# Mus musculus Evc2 – Limbin

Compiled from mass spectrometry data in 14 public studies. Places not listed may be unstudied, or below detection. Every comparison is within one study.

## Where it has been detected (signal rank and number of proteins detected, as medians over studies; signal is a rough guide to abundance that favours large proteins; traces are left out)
* cortical GFP-negative cells [#2400 of 4700 (1 study)]
* podocytes [#3200 of 7400 (1 study)]
* tendon [#2300 of 3600 (1 study)]
* fibroblasts [#3900 of 7900 (1 study)]
* thoracic aorta [#4100 of 7900 (1 study)]
* embryonic fibroblasts [#4300 of 7900 (2 studies, 3800 to 4800)]
* sciatic nerve [#4200 of 6700 (2 studies, 4100 to 4200)]
* B16-F10 cells [#4800 of 7400 (1 study)]
* kidney [#5800 of 11000 (1 study)]
* liver [#6800 of 11000 (1 study)]
* brain [#6900 of 11000 (1 study)]
* glomeruli [#6800 of 9700 (1 study)]

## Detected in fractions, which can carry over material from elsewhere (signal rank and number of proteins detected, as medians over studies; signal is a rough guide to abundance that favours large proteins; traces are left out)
* brain microvessels, microvascular fragments [#2000 of 9100 (1 study)]

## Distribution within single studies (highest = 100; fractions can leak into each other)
* dorsal root ganglion 100, sciatic nerve 44
* fractions of 4T1 cells: motile vesicles 100, large extracellular vesicles 13, 2800 g pellet 10, blebbisomes 7, down to small extracellular vesicles 4

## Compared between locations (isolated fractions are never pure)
* extracellular vesicles from mouse 4T1 breast cancer cells; MoVes vs small EVs: 32-fold higher (n=3)
* extracellular vesicles from mouse 4T1 breast cancer cells; MoVes vs large EVs: 6.8-fold higher (n=3)
* Mus musculus; dorsal spinal cord vs dorsal root ganglia: quantified only in DRG (n=6)

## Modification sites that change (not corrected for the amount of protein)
* S423 phosphorylation (Q8K1G2): ULK1/ULK2 double knockout mouse embryonic fibroblasts; human ULK1 re-expression vs vector control, both starved in HBSS: 13-fold higher (n=5)